## Mus musculus Nefh Neurofilament heavy polypeptide [P19246]

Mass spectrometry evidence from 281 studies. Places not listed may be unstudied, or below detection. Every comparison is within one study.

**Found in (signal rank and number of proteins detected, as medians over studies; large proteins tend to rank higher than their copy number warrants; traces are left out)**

- sciatic nerve [rank 16 of 5500 (6 studies, 9 to 50)]
- peripheral nerve [rank 13 of 2900 (1 study)]
- dorsal root ganglion [rank 34 of 7900 (3 studies, 18 to 34)]
- spinal cord [rank 26 of 3300 (6 studies, 16 to 110)]
- ventral tegmental area [rank 60 of 3200 (1 study)]
- brainstem [rank 94 of 5000 (2 studies, 40 to 150)]
- forebrain [rank 130 of 4700 (2 studies, 67 to 190)]
- circle of Willis [rank 120 of 4000 (1 study)]
- thalamus [rank 160 of 5200 (2 studies, 99 to 220)]
- cochlea [rank 86 of 1300 (1 study)]
- cerebellum [rank 170 of 3400 (13 studies, middle half 120 to 210)]
- striatum [rank 210 of 4700 (11 studies, middle half 160 to 250)]
- midbrain [rank 240 of 5100 (1 study)]
- Purkinje cells [rank 170 of 2600 (1 study)]
- ventral mesencephalon [rank 130 of 1500 (1 study)]
- hippocampal CA pyramidal cell layer [rank 230 of 3800 (1 study)]
- brain [rank 310 of 4400 (46 studies, middle half 120 to 590)]
- cerebral cortex [rank 320 of 4500 (15 studies, middle half 230 to 580)]
- frontal cortex [rank 380 of 5400 (2 studies, 360 to 390)]
- hypothalamus [rank 430 of 5000 (8 studies, middle half 340 to 550)]
- muscle [rank 380 of 3500 (1 study)]
- motor cortex [rank 290 of 2100 (1 study)]
- medial forebrain bundle [rank 260 of 1500 (1 study)]
- corpus callosum [rank 520 of 5100 (2 studies, 390 to 650)]
- cortex [rank 380 of 2500 (5 studies, 120 to 3000)]
- hippocampal graft (Homo sapiens with Mus musculus) [rank 690 of 7600 (1 study)]
- hippocampus [rank 540 of 4100 (47 studies, middle half 320 to 730)]
- caudate putamen [rank 340 of 1500 (1 study)]
- prefrontal cortex [rank 700 of 5600 (4 studies, 300 to 1000)]
- olfactory bulb [rank 600 of 3600 (3 studies, 210 to 760)]
- cultured hippocampal neurons [rank 750 of 4400 (1 study)]
- nucleus accumbens [rank 520 of 1700 (4 studies, 410 to 2200)]
- flexor digitorum brevis muscle [rank 520 of 1700 (1 study)]
- dentate gyrus granule cell layer [rank 790 of 3700 (1 study)]
- tendon [rank 790 of 3000 (2 studies, 130 to 1400)]
- hematopoietic progenitor cells [rank 1200 of 6600 (1 study)]
- dentate gyrus [rank 950 of 3800 (2 studies, 840 to 1100)]
- mixed forebrain culture [rank 920 of 3300 (1 study)]
- medial prefrontal cortex [rank 820 of 2400 (1 study)]
- NSC-34 cells [rank 1400 of 6300 (1 study)]
- subcutaneous adipose tissue [rank 1500 of 6200 (2 studies, 300 to 2700)]
- quadriceps muscle [rank 1300 of 4200 (2 studies, 1100 to 1500)]
- neuroblastoma tumor [rank 1900 of 8200 (2 studies, 1400 to 2400)]
- cerebrospinal fluid [rank 800 of 1500 (2 studies, 700 to 900)]
- mammary xenograft tumor (Homo sapiens with Mus musculus) [rank 1900 of 8100 (1 study)]
- tibialis anterior muscle [rank 960 of 1900 (1 study)]
- colon (Mus musculus with Citrobacter rodentium) [rank 1600 of 4700 (1 study)]
- cortical GFP-negative cells [rank 1400 of 3900 (2 studies, 1300 to 1600)]
- pelvis [rank 1800 of 6100 (1 study)]
- Neuro-2a cells [rank 2000 of 6900 (3 studies, 1400 to 2900)]
- gastrocnemius muscle [rank 1400 of 3400 (5 studies, 550 to 1500)]
- femur [rank 1900 of 6200 (1 study)]
- extensor digitorum longus muscle [rank 1400 of 3400 (2 studies, 1000 to 1800)]
- adipose tissue [rank 2000 of 6500 (1 study)]
- cerebral microvessels [rank 1200 of 2300 (1 study)]
- skeletal muscle [rank 1700 of 3800 (9 studies, middle half 1100 to 2100)]
- soleus muscle [rank 1900 of 4500 (6 studies, 920 to 2800)]
- paw skin [rank 2400 of 6900 (2 studies, 2000 to 2800)]
- hippocampal slice culture [rank 1200 of 1800 (1 study)]
- astrocytes [rank 2300 of 6200 (1 study)]
- forearm bone [rank 2400 of 6400 (1 study)]
- subcutaneous white adipose tissue [rank 2300 of 5900 (2 studies, 840 to 3900)]
- diaphragm [rank 2400 of 6100 (1 study)]
- activated CD4+ T cells [rank 2100 of 4600 (2 studies, 1300 to 2900)]
- retina [rank 2000 of 4500 (7 studies, 1400 to 3100)]
- Th2 cells [rank 2700 of 7200 (2 studies, 1800 to 3500)]
- BV-2 cells [rank 2400 of 5300 (2 studies, 1300 to 3400)]
- MIN6 cells [rank 3000 of 8300 (1 study)]
- neural retina [rank 2900 of 6200 (2 studies, 2300 to 3400)]
- CD8+ T cells [rank 3100 of 7200 (4 studies, 1800 to 3800)]
- brown adipose tissue [rank 2500 of 4700 (7 studies, 290 to 3300)]
- embryonic stem cells [rank 2800 of 5700 (7 studies, 1500 to 5300)]
- muscle-tendon junction [rank 2200 of 3400 (1 study)]
- hippocampal neurons [rank 3400 of 8000 (1 study)]
- microglia [rank 3300 of 6800 (4 studies, 2900 to 6100)]
- cytotoxic T cells [rank 3300 of 6600 (5 studies, 2200 to 3600)]
- BMA3.1A7 cells [rank 3300 of 5500 (1 study)]
- CGR8 cells [rank 3600 of 6000 (1 study)]
- Th17 cells [rank 3800 of 6000 (1 study)]
- spinal cord macrophages [rank 4900 of 8400 (1 study)]
- T cells [rank 4900 of 7400 (1 study)]
- primary neurons [rank 5600 of 9200 (1 study)]

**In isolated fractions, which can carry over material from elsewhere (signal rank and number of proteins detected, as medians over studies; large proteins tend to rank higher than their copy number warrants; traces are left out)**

- spinal cord, insoluble fraction [rank 10 of 3800 (1 study)]
- brain, RNA-bound proteins (XRNAX) [rank 7 of 670 (1 study)]
- cerebellum, synaptic membranes [rank 73 of 3000 (1 study)]
- sciatic nerve, myelin [rank 42 of 1000 (1 study)]
- brain and spinal cord, myelin [rank 91 of 4400 (1 study)]
- brain, membranes [rank 180 of 3900 (3 studies, 82 to 180)]
- hippocampus, synaptic membranes [rank 180 of 2900 (1 study)]
- striatum, synaptosomes [rank 290 of 4300 (2 studies, 200 to 380)]
- tail tendon, soluble fraction [rank 220 of 2600 (1 study)]
- brain, myelin [rank 150 of 790 (4 studies, 67 to 470)]
- brain, synaptoneurosomes [rank 400 of 4300 (1 study)]
- brain, pericentric heterochromatin [rank 370 of 2800 (1 study)]
- prostate dorsolateral lobe, extracellular matrix [rank 250 of 1200 (1 study)]
- cerebral cortex, synaptoneurosomes [rank 530 of 5500 (2 studies, 420 to 640)]
- inferior colliculus, synaptosome-enriched P2 fraction [rank 530 of 4700 (1 study)]
- forebrain, integral membranes [rank 360 of 1900 (1 study)]
- tail tendon, high salt/SDS extract [rank 300 of 1100 (1 study)]
- cerebral cortex, synaptosomes [rank 790 of 6400 (2 studies, 650 to 930)]
- brain, nucleus [rank 600 of 3100 (1 study)]
- synaptosomes [rank 640 of 3000 (1 study)]
- hippocampus, synaptosomes [rank 860 of 5000 (3 studies, 850 to 1000)]
- prefrontal cortex, synaptic membranes [rank 680 of 3100 (1 study)]
- brown adipose tissue, mitochondria [rank 810 of 4300 (1 study)]
- cerebral cortex, cytosol [rank 1200 of 8200 (1 study)]
- gastrocnemius muscle, soluble fraction [rank 1000 of 4300 (1 study)]
- striatum, synaptic membranes [rank 850 of 3000 (1 study)]
- hippocampus, cytosol [rank 1600 of 7800 (1 study)]
- embryonic stem cells, nucleus [rank 1600 of 6700 (1 study)]

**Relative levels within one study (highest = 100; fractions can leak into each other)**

- cerebellum 100, telencephalon 39, spleen 29, skeletal muscle 29, down to liver 15
- brain 100, kidney 7, liver 5
- BV-2 cells 100, microglia 3
- cerebellum 100, hippocampus 30, cerebral cortex 23
- brain 100, liver 9, kidney 8
- brain 100, subcutaneous white adipose tissue 24, skeletal muscle 8, large intestine 1
- sciatic nerve 100, dorsal spinal cord 47, dorsal root ganglion 45, paw skin 1
- tectum 100, cerebellum 89, striatum 79, septum 46, down to olfactory bulb 24

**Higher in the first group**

- Lamp2a knockout vs wild type [cortex and hippocampus of mouse brain]: 1.9× (n=3)
- aged vs postnatal day 25 [brain of mice]: 3.3× (n=3)
- 4 weeks vs 1 week of age [brain of C57BL/6J mice]: 9.1× (n=9)
- CD3/CD28 activation for 24 h vs non-stimulated, empty vector [primary CD4+ T cells from mice transduced with an empty vector]: 1.9× (n=4)
- CD3/CD28 activation for 48 h vs non-stimulated, empty vector [primary CD4+ T cells from mice transduced with an empty vector]: 1.8× (n=4)
- CD3/CD28 stimulation for 48 h vs not stimulated, Foxk1 knockout [CD8+ T cells from wild-type mice]: 2.1× (n=4)
- A30P alpha-synuclein transgenic vs wild type, at 18 months of age [cerebrospinal fluid of mice]: 50× (n=6)
- oxaliplatin (50 uM, 48 h) vs vehicle [cultured dorsal root ganglion explants of adult wild-type mice]: 1.5× (n=4)
- oxaliplatin (25 uM, 48 h) vs vehicle [cultured dorsal root ganglion explants of adult wild-type mice]: 1.5× (n=4)
- 2iL to serum/LIF for 1 day vs 2iL [mouse E14Tg2a embryonic stem cells]: 3.8× (n=3)
- 2iL to serum/LIF for 3 days vs 2iL [mouse E14Tg2a embryonic stem cells]: 2× (n=3)
- NOD vs B6 strain background [mouse embryonic stem cell lines cultured in 2i medium without feeders]: 1.6× (n=9)
- high-fat diet-induced obesity vs chow-fed control [inguinal white adipose tissue of adult male C57BL/6J mice]: 2.2× (n=5)
- Slc6a6 (TauT) knockout vs wild type [Lin-negative leukemia stem cells sorted from spleens of leukemic mice]: 4.4× (n=5)
- Mfn2 knockout vs control, at 8 weeks [YFP-high sorted Purkinje neurons of mice]: 2.2× (n=3)
- 14-week-old vs 4-week-old females [sciatic nerve of C57BL/6J mice]: 2× (n=3)
- CAG-TFAM overexpression vs control [skeletal muscle of C57BL/6N mice]: 3.8× (n=4)
- old vs young [back skin of mice]: 1.6× (n=4)
- hypoxia vs normoxia, wild type [murine T cells]: 1.6× (n=4)

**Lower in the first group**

- insulin glargine vs vehicle, in Atm knockout [cerebellum of adult mice]: 2.1× (n=3)
- Pex2 knockout vs control [cerebral cortex of 10-day-old mice]: 2× (n=5)
- BACE1 inhibitor vs control diet, in APPPS1 mice [cerebrospinal fluid of 21.5-month-old APPPS1 mice]: 5.3× (n=8)
- neonatal vs normal-hearing adult [cochleae of male BALB/c mice vs cochleae of adult male BALB/c mice]: 7.7× (n=3)
- serum/LIF steady state vs 2iL ground state [mouse E14Tg2a embryonic stem cells]: 1.7× (n=3)
- 96 h vs 0 h [mouse embryonic stem cell-derived gastruloids]: quantified only in 0 h (n=3)
- 120 h vs 0 h [mouse embryonic stem cell-derived gastruloids]: quantified only in 0 h (n=3)
- spared nerve injury vs sham surgery, 14 days after [sciatic nerve of 4-week-old male mice]: 1.7× (n=6)
- low-pain neuromas vs uninjured intact nerves [sciatic nerve tissue of adult mice]: 1.4× (n=6)
- high-pain neuromas vs uninjured intact nerves [sciatic nerve tissue of adult mice]: 1.4× (n=6)
- R6/2 vs non-carrier, both with astrocyte-targeted ZFP [striatum of mice]: 1.6× (n=3)

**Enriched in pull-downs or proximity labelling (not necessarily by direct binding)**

- APEX2-CDK3 proximity labeling vs control AAV [biotin-phenol proximity-labeled streptavidin pull-downs from AAV-infected primary mouse cortical neurons]: quantified only in APEX2-CDK3 (n=3)
- Advillin-Cre TurboID vs Cre-negative control, both given biotin water [streptavidin pull-downs from plantar paw skin of adult mice fed biotin water]: 3.8× (n=9)
- anti-DDX41 pull-down from wild-type vs IgG control pull-down [anti-DDX41 or IgG immunoprecipitates from mouse retina]: quantified only in WT DDX41 IP (n=4)

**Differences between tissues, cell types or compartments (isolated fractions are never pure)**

- isolated brain endothelial cells vs full brain tissue [Mus musculus]: 2000× lower (n=4)
- cerebellum vs frontal cortex [Mus musculus]: 2.2× higher (n=8)
- GFP-positive interneurons vs GFP-negative cells, both sham [Mus musculus]: 1.5× lower (n=6)
- dentate gyrus granule cells vs CA pyramidal cells [Mus musculus]: 3.1× lower (n=2)
- kidney vs brain [Mus musculus]: 14× lower (n=2)
- kidney vs brain [Mus musculus]: 13× lower (n=2)
- liver vs brain [Mus musculus]: 20× lower (n=2)
- liver vs brain [Mus musculus]: 11× lower (n=2)
- telencephalon vs cerebellum [Mus musculus]: 2.6× lower (n=4)

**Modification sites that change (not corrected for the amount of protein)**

- S1068 phosphorylation (P19246): pilocarpine-induced status epilepticus vs mock treatment, both 24 h after, diazepam given to both [hippocampus of adult male C57BL/6N mice]: 1.5× higher (n=4)
- S607 and/or S613 phosphorylation (P19246): P301S (PS19) tauopathy model vs wild type [brain (anterior left hemisphere) of mice]: 4× lower (n=4)
- S661 phosphorylation (P19246): K3 tauopathy transgenic vs wild type, both vehicle-treated [brain hemispheres of mice]: 1.6× lower (n=4)
- T469 phosphorylation (P19246): pilocarpine-induced status epilepticus vs mock treatment, both 4 h after, diazepam given to both [hippocampus of adult male C57BL/6N mice]: 1.4× higher (n=4)
- T839+S859 phosphorylation (P19246): TrkC D240A;D242A knock-in vs wild type [cortex of 4-6 week-old mice]: 1.6× lower (n=4)